I79_023952 UDP-N-acetylhexosamine pyrophosphorylase-like protein 1, Cricetulus griseus

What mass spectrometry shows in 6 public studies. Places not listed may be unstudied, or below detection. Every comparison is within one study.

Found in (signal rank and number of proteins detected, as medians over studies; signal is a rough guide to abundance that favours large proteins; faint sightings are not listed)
CHO-K1 cells | no. 830 of 3000 (5 studies, 390 to 1200)
CHO-K1GS cells | no. 2900 of 4700 (1 study)

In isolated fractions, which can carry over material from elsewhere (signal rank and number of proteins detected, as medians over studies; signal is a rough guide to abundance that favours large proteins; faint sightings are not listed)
CHO cells, subcellular fractions pooled | no. 1200 of 4600 (1 study)